## Secreted proteins from a human mesenchymal stromal cell and THP-1 monocyte 3D bone model in gelatine microcapsules, day 21 (rows 1–226 of 2265)

Human bone marrow mesenchymal stromal cells and THP-1 monocytes were co-cultured at a 3:1 ratio inside liquefied gelatine microcapsules to form a self-organizing bone-like microtissue, with no added osteogenic or osteoclastogenic factors. Forty-eight hours before collection on day 21, the capsules were washed and transferred to serum-free, phenol red-free medium, and the proteins released into that conditioned medium were measured. Mesenchymal stromal cells can become bone-forming cells, and monocytes are precursors of the bone-resorbing osteoclasts.

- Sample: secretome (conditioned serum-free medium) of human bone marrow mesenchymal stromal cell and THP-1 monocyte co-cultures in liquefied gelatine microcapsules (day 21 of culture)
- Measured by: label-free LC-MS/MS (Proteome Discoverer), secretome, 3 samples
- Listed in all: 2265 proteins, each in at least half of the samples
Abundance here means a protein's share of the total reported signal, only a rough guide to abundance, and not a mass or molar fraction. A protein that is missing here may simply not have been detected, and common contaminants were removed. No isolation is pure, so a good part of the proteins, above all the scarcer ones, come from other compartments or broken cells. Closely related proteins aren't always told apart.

- COL1A1 [P02452]: 220000 ppm, known location: secreted and extracellular space
- COL1A2 [P08123]: 130000 ppm, known location: secreted and extracellular space
- FN1 [P02751]: 110000 ppm, known location: secreted and extracellular space
- ACTB [P60709]: 29000 ppm, known location: cytoplasm and cytoskeleton
- VIM [P08670]: 17000 ppm, known location: cytoplasm and cytoskeleton
- CAP1 [Q01518]: 14000 ppm, known location: cell membrane
- THBS1 [P07996]: 11000 ppm, known location: secreted and cell surface
- ALDOA [P04075]: 10000 ppm, known location: cytoplasm and myofibril
- MYH9 [P35579]: 9300 ppm, known location: cytoplasm and cytoskeleton
- ENO1 [P06733]: 8800 ppm, known location: cytoplasm and cell membrane
- LDHA [P00338]: 8300 ppm, known location: cytoplasm
- H4C1 [P62805]: 7400 ppm, known location: nucleus and chromosome
- CHI3L1 [P36222]: 7000 ppm, known location: secreted and extracellular space
- H2BC12L [P57053]: 6600 ppm, known location: nucleus and chromosome
- MMP2 [P08253]: 6100 ppm, known location: secreted and extracellular space
- CALR [P27797]: 5700 ppm, known location: endoplasmic reticulum and cytoplasm
- TPI1 [P60174]: 5400 ppm, known location: cytoplasm
- MSN [P26038]: 4700 ppm, known location: cell membrane and cytoplasm
- H2AX [P16104]: 4700 ppm, known location: nucleus and chromosome
- P4HB [P07237]: 4600 ppm, known location: endoplasmic reticulum and melanosome
- HSP90AB1 [P08238]: 4600 ppm, known location: cytoplasm and melanosome
- CA2 [P00918]: 4200 ppm, known location: cytoplasm and cell membrane
- CFL1 [P23528]: 4100 ppm, known location: nucleus and cytoplasm
- TIMP1 [P01033]: 4100 ppm, known location: secreted
- H3-3A [P84243]: 4000 ppm, known location: nucleus and chromosome
- C3 [P01024]: 3900 ppm, known location: secreted and cell surface
- LCP1 [P13796]: 3800 ppm, known location: cytoplasm and cytoskeleton
- POSTN [Q15063]: 3400 ppm, known location: Golgi and secreted
- HSPA8 [P11142]: 3300 ppm, known location: cytoplasm and melanosome
- PGK1 [P00558]: 3200 ppm, known location: cytoplasm and cytosol
- GLO1 [Q04760]: 3200 ppm
- ACTN1 [P12814]: 3200 ppm, known location: cytoplasm and cytoskeleton
- TPM4 [P67936]: 3100 ppm, known location: cytoplasm and cytoskeleton
- YWHAG [P61981]: 3100 ppm, known location: cytoplasm and cytosol
- YWHAE [P62258]: 3100 ppm, known location: nucleus and cytoplasm
- LMNA [P02545]: 3100 ppm, known location: nucleus and nucleoplasm
- COL3A1 [P02461]: 2900 ppm, known location: secreted and extracellular space
- YWHAZ [P63104]: 2900 ppm, known location: cytoplasm and melanosome
- GSN [P06396]: 2700 ppm, known location: cytoplasm and cytoskeleton
- LDHB [P07195]: 2700 ppm, known location: cytoplasm and mitochondrion
- ACTN4 [O43707]: 2700 ppm, known location: nucleus and cytoplasm
- ACLY [P53396]: 2600 ppm, known location: cytoplasm and cytosol
- TKT [P29401]: 2600 ppm
- CAPG [P40121]: 2600 ppm, known location: nucleus and cytoplasm
- IGFBP7 [Q16270]: 2600 ppm, known location: secreted
- TGFBI [Q15582]: 2600 ppm, known location: secreted and extracellular space
- PDIA3 [P30101]: 2500 ppm, known location: endoplasmic reticulum and melanosome
- PKM [P14618]: 2400 ppm, known location: cytoplasm and nucleus
- CAT [P04040]: 2400 ppm, known location: peroxisome
- HNRNPA2B1 [P22626]: 2300 ppm, known location: nucleus and nucleoplasm
- FLNA [P21333]: 2200 ppm, known location: cytoplasm and cell cortex
- PPM1G [O15355]: 2200 ppm, known location: cytoplasm and membrane
- GPI [P06744]: 2100 ppm, known location: cytoplasm and secreted
- PFN1 [P07737]: 2100 ppm, known location: cytoplasm and cytoskeleton
- PPIA [P62937]: 2100 ppm, known location: cytoplasm and secreted
- ENSEMBL:ENSBTAP00000024462 ((Bos taurus) 47 kDa protein): 2100 ppm
- NCL [P19338]: 2000 ppm, known location: nucleus and nucleolus
- CLEC11A [Q9Y240]: 2000 ppm, known location: cytoplasm and secreted
- AFM [REFSEQ:XP_585019]: 2000 ppm
- ACTC1 [P68032]: 2000 ppm, known location: cytoplasm and cytoskeleton
- RPLP0 [P05388]: 1900 ppm, known location: nucleus and cytoplasm
- DCN [P07585]: 1800 ppm, known location: secreted and extracellular space
- MDH1 [P40925]: 1800 ppm, known location: cytoplasm and cytosol
- AZU1 [P20160]: 1700 ppm, known location: cytoplasmic granule membrane
- EEF1A1 [P68104]: 1700 ppm, known location: cytoplasm and nucleus
- SERPINE1 [P05121]: 1700 ppm, known location: secreted
- ENSEMBL:ENSBTAP00000007350 ((Bos taurus) similar to Complement C4-A precursor): 1700 ppm
- TALDO1 [P37837]: 1600 ppm, known location: nucleus and cytoplasm
- HSP90B1 [P14625]: 1600 ppm, known location: endoplasmic reticulum and sarcoplasmic reticulum lumen
- PPIB [P23284]: 1600 ppm, known location: virion and endoplasmic reticulum
- GDI2 [P50395]: 1600 ppm, known location: cytoplasm and membrane
- PGAM1 [P18669]: 1500 ppm
- HSPG2 [P98160]: 1500 ppm, known location: secreted and extracellular space
- VCL [P18206]: 1400 ppm, known location: cell membrane and cell junction
- CTSG [P08311]: 1400 ppm, known location: cell membrane and cytoplasmic granule
- NPM1 [P06748]: 1400 ppm, known location: nucleus and nucleolus
- HSP90AA1 [P07900]: 1400 ppm, known location: nucleus and cytoplasm
- VCAN [P13611]: 1400 ppm, known location: secreted and extracellular space
- MAP2K1 [Q02750]: 1300 ppm, known location: cytoplasm and cytoskeleton
- ELANE [P08246]: 1300 ppm, known location: cytoplasmic vesicle and phagosome
- LGALS3BP [Q08380]: 1300 ppm, known location: secreted and extracellular space
- FTL [P02792]: 1300 ppm, known location: cytoplasmic vesicle and autophagosome
- RPL26 [P61254]: 1300 ppm, known location: cytoplasm
- TAGLN [Q01995]: 1300 ppm, known location: cytoplasm
- CTSB [P07858]: 1300 ppm, known location: lysosome and melanosome
- PLEC [Q15149]: 1300 ppm, known location: cytoplasm and cytoskeleton
- TPM1 [P09493]: 1300 ppm, known location: cytoplasm and cytoskeleton
- GAPDH [P04406]: 1200 ppm, known location: cytoplasm and cytosol
- PDIA6 [Q15084]: 1200 ppm, known location: endoplasmic reticulum and cell membrane
- HSPA5 [P11021]: 1200 ppm, known location: endoplasmic reticulum and melanosome
- PRDX2 [P32119]: 1100 ppm, known location: cytoplasm
- NME2 [P22392]: 1100 ppm, known location: cytoplasm and cell projection
- CALM3 [P0DP25]: 1100 ppm, known location: cytoplasm and cytoskeleton
- COL6A1 [P12109]: 1100 ppm, known location: secreted and extracellular space
- YWHAB [P31946]: 1100 ppm, known location: cytoplasm and melanosome
- SPTAN1 [Q13813]: 1100 ppm, known location: cytoplasm and cytoskeleton
- PTMA [P06454]: 1100 ppm, known location: nucleus
- CFD [P00746]: 1100 ppm, known location: secreted
- COL12A1 [Q99715]: 1100 ppm, known location: secreted and extracellular space
- CKM [P06732]: 1000 ppm, known location: cytoplasm
- QSOX1 [O00391]: 1000 ppm, known location: Golgi and secreted
- RNH1 [P13489]: 990 ppm, known location: cytoplasm and nucleus
- CTSD [P07339]: 980 ppm, known location: lysosome and melanosome
- SERPINF1 [P36955]: 970 ppm, known location: secreted and melanosome
- PSME1 [Q06323]: 960 ppm
- FBLN1 [ENSEMBL:ENSBTAP00000016046]: 960 ppm
- LTBP2 [Q14767]: 960 ppm, known location: secreted and extracellular space
- STMN1 [P16949]: 940 ppm, known location: cytoplasm and cytoskeleton
- COL5A1 [P20908]: 940 ppm, known location: secreted and extracellular space
- HMGN2 [P05204]: 930 ppm, known location: nucleus and cytoplasm
- PGD [P52209]: 930 ppm, known location: cytoplasm
- SERPINE2 [P07093]: 900 ppm, known location: secreted and extracellular space
- TXN [P10599]: 900 ppm, known location: nucleus and cytoplasm
- ARHGDIB [P52566]: 900 ppm, known location: cytoplasm and cytosol
- CALU [O43852]: 890 ppm, known location: endoplasmic reticulum and Golgi
- PRDX1 [Q06830]: 870 ppm, known location: cytoplasm and melanosome
- HNRNPA1 [P09651]: 850 ppm, known location: nucleus and cytoplasm
- SPARC [P09486]: 850 ppm, known location: secreted and extracellular space
- PRKCSH [P14314]: 840 ppm, known location: endoplasmic reticulum
- FTH1 [P02794]: 830 ppm, known location: cytoplasm and lysosome
- CALD1 [Q05682]: 830 ppm, known location: cytoplasm and cytoskeleton
- H1-4 [P10412]: 820 ppm, known location: nucleus and chromosome
- VCP [P55072]: 800 ppm, known location: cytoplasm and cytosol
- LAP3 [P28838]: 790 ppm, known location: cytoplasm
- COTL1 [Q14019]: 770 ppm, known location: cytoplasm and cytoskeleton
- CAPZB [P47756]: 770 ppm, known location: cytoplasm and cytoskeleton
- PDIA4 [P13667]: 750 ppm, known location: endoplasmic reticulum and melanosome
- LYZ [P61626]: 750 ppm, known location: secreted
- ANXA2 [P07355]: 740 ppm, known location: secreted and extracellular space
- FABP5 [Q01469]: 740 ppm, known location: cytoplasm and nucleus
- LAMB1 [P07942]: 730 ppm, known location: secreted and extracellular space
- EEF2 [P13639]: 720 ppm, known location: cytoplasm and nucleus
- PSMA1 [P25786]: 720 ppm, known location: cytoplasm and nucleus
- COL21A1 [Q96P44]: 710 ppm, known location: secreted and extracellular space
- HDGF [P51858]: 690 ppm, known location: nucleus and cytoplasm
- COL6A3 [P12111]: 690 ppm, known location: secreted and extracellular space
- ERP29 [P30040]: 690 ppm, known location: endoplasmic reticulum and melanosome
- TLN1 [Q9Y490]: 690 ppm, known location: cell projection and ruffle membrane
- AK2 [P54819]: 670 ppm, known location: mitochondrion
- ANPEP [P15144]: 670 ppm, known location: cell membrane
- THBS2 [P35442]: 670 ppm
- FDPS [P14324]: 660 ppm, known location: cytoplasm
- LMNB1 [P20700]: 660 ppm, known location: nucleus
- KDM4A [O75164]: 660 ppm, known location: nucleus
- MDH2 [P40926]: 650 ppm, known location: mitochondrion
- COL5A2 [P05997]: 650 ppm, known location: secreted and extracellular space
- RPS27A [P62979]: 640 ppm, known location: cytoplasm and nucleus
- EZR [P15311]: 620 ppm, known location: apical cell membrane and cell projection
- HNRNPC [P07910]: 620 ppm, known location: nucleus
- EEF1G [P26641]: 610 ppm
- ACTR3 [P61158]: 610 ppm, known location: cytoplasm and cytoskeleton
- EFEMP1 [Q12805]: 600 ppm, known location: secreted and extracellular space
- PSAP [P07602]: 590 ppm, known location: lysosome and secreted
- FASN [P49327]: 590 ppm, known location: cytoplasm and melanosome
- ANXA6 [P08133]: 590 ppm, known location: cytoplasm and melanosome
- PEBP1 [P30086]: 580 ppm, known location: cytoplasm
- LAMC1 [P11047]: 560 ppm, known location: secreted and extracellular space
- NUCB2 [P80303]: 560 ppm, known location: Golgi and membrane
- PGM2 [Q96G03]: 560 ppm, known location: cytoplasm and cytosol
- CLSTN1 [O94985]: 550 ppm, known location: postsynaptic cell membrane and endoplasmic reticulum
- EEF1D [P29692]: 550 ppm, known location: nucleus
- PSMA3 [P25788]: 550 ppm, known location: cytoplasm and nucleus
- IQGAP1 [P46940]: 540 ppm, known location: cell membrane and nucleus
- AHNAK [Q09666]: 540 ppm, known location: nucleus
- ECM1 [Q16610]: 540 ppm, known location: secreted and extracellular space
- PSMA7 [O14818]: 530 ppm, known location: cytoplasm and nucleus
- CES1 [P23141]: 530 ppm, known location: endoplasmic reticulum and cytoplasm
- STIP1 [P31948]: 530 ppm, known location: cytoplasm and nucleus
- PRDX6 [P30041]: 530 ppm, known location: cytoplasm and lysosome
- S100A4 [P26447]: 530 ppm, known location: secreted and nucleus
- ATP5F1B [P06576]: 520 ppm, known location: mitochondrion
- LAMA4 [Q16363]: 520 ppm, known location: secreted and extracellular space
- NASP [P49321]: 510 ppm, known location: cytoplasm and nucleus
- NUCKS1 [Q9H1E3]: 510 ppm, known location: nucleus and chromosome
- AGT [P01019]: 500 ppm, known location: secreted
- C1S [P09871]: 500 ppm, known location: secreted and cell surface
- FBN1 [P35555]: 490 ppm, known location: secreted and extracellular space
- CLTC [Q00610]: 490 ppm, known location: cytoplasmic vesicle membrane and membrane
- PARP1 [P09874]: 490 ppm, known location: chromosome and nucleus
- WDR1 [O75083]: 490 ppm, known location: cytoplasm and cytoskeleton
- DBNL [Q9UJU6]: 490 ppm, known location: cytoplasm and cytoskeleton
- NID1 [P14543]: 490 ppm, known location: secreted and extracellular space
- HSPA4 [P34932]: 480 ppm, known location: cytoplasm
- MYL12B [O14950]: 480 ppm
- CLIC1 [O00299]: 480 ppm, known location: nucleus and cytoplasm
- ANP32A [P39687]: 470 ppm, known location: nucleus and cytoplasm
- ARHGDIA [P52565]: 470 ppm, known location: cytoplasm
- HEXB [P07686]: 460 ppm, known location: lysosome and cytoplasmic vesicle
- FSTL1 [Q12841]: 460 ppm, known location: secreted
- PSMA6 [P60900]: 460 ppm, known location: cytoplasm and nucleus
- HNRNPU [Q00839]: 460 ppm, known location: nucleus and chromosome
- FBLN1 [P23142]: 450 ppm, known location: secreted and extracellular space
- PCOLCE [Q15113]: 450 ppm, known location: secreted
- SYNCRIP [O60506]: 450 ppm, known location: cytoplasm and microsome
- ANXA5 [P08758]: 450 ppm
- ALDOC [P09972]: 440 ppm
- NUCB1 [Q02818]: 430 ppm, known location: Golgi and cytoplasm
- FNDC1 [Q4ZHG4]: 430 ppm, known location: secreted
- C1R [P00736]: 420 ppm, known location: secreted and cell surface
- MMP1 [P03956]: 420 ppm, known location: secreted and extracellular space
- SERPINA3 [P01011]: 420 ppm, known location: secreted
- SERBP1 [Q8NC51]: 420 ppm, known location: cytoplasm and nucleus
- H1-5 [P16401]: 420 ppm, known location: nucleus and chromosome
- HNRNPD [Q14103]: 420 ppm, known location: nucleus and cytoplasm
- PARK7 [Q99497]: 420 ppm, known location: cell membrane and cytoplasm
- PNP [P00491]: 410 ppm, known location: cytoplasm
- TNC [P24821]: 410 ppm, known location: secreted and extracellular space
- TBCA [O75347]: 400 ppm, known location: cytoplasm and cytoskeleton
- PTX3 [P26022]: 400 ppm, known location: secreted
- PSMA5 [P28066]: 390 ppm, known location: cytoplasm and nucleus
- HSPB1 [P04792]: 390 ppm, known location: cytoplasm and nucleus
- PSME2 [Q9UL46]: 380 ppm
- PSMA4 [P25789]: 380 ppm, known location: cytoplasm and nucleus
- RPS18 [P62269]: 380 ppm, known location: cytoplasm
- ARPC2 [O15144]: 370 ppm, known location: cytoplasm and cytoskeleton
- IDH1 [O75874]: 370 ppm, known location: cytoplasm and cytosol
- PSMB1 [P20618]: 370 ppm, known location: cytoplasm and nucleus
- APP [P05067]: 370 ppm, known location: cell membrane and membrane
- CORO1A [P31146]: 370 ppm, known location: cytoplasm and cytoskeleton
- FLNB [O75369]: 370 ppm, known location: cytoplasm and cell cortex
- APEX1 [P27695]: 370 ppm, known location: nucleus and nucleolus
- TPT1 [P13693]: 360 ppm, known location: cytoplasm
- LUM [P51884]: 360 ppm, known location: secreted and extracellular space
- TPM3 [P06753]: 360 ppm, known location: cytoplasm and cytoskeleton
- EEF1B2 [P24534]: 350 ppm
- CANX [P27824]: 350 ppm, known location: endoplasmic reticulum and mitochondrion

Type I collagen chains and fibronectin lead the list, followed by other matrix and matrix-remodelling proteins such as thrombospondin-1, periostin, TGFBI, MMP2 and its inhibitor TIMP1, which fits active matrix deposition by stromal cells. Abundant cytoplasmic proteins, including actin, glycolytic enzymes and histones, point to release from dying or damaged cells or vesicles alongside true secretion. Because the capsules are made of gelatine, which is denatured collagen, part of the collagen signal may come from the capsule material.